# LOC725038 – NPC intracellular cholesterol transporter 2 homolog a, Apis mellifera [A0A7M7FXY2]

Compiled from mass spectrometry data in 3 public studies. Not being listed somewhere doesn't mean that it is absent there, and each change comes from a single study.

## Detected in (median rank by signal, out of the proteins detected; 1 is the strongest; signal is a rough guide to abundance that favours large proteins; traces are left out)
venom — no. 180 of 450 (1 study)
whole body — no. 350 of 1700 (1 study)
sperm — no. 570 of 3400 (1 study)